Title: T-complex protein 1 subunit gamma (CCT3) in Canis lupus

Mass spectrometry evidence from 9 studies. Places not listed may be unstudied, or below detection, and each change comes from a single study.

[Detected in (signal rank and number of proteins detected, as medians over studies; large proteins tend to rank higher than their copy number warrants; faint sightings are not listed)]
- SI-6 cells (Canis lupus familiaris with Influenza A virus)  rank 65 of 1300 (1 study)
- MDCK cells (Canis lupus familiaris with Influenza A virus)  rank 68 of 1300 (1 study)
- endothelial colony-forming cells  rank 430 of 7200 (1 study)
- mammary tumor  rank 300 of 2000 (1 study)

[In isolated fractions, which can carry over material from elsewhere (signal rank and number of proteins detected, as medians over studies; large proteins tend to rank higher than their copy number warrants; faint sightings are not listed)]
- adipose-derived mesenchymal stem cells, culture medium  rank 130 of 770 (1 study)
- MDCK cells, extracellular vesicles  rank 130 of 680 (2 studies, 88 to 170)
- dog uterine stromal cells, extracellular vesicles  rank 240 of 2200 (1 study)
- jejunum, mucus  rank 640 of 3500 (1 study)
- distal colon, mucus  rank 710 of 3600 (1 study)
- duodenum, mucus  rank 730 of 3300 (1 study)
- ileum, mucus  rank 760 of 3100 (1 study)
- proximal colon, mucus  rank 770 of 3200 (1 study)
- cecum, mucus  rank 750 of 2700 (1 study)

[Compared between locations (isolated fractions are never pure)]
- SEC fraction 3 vs SEC fraction 5, in pooled cerebrospinal fluid from dogs: 18× higher (n=3)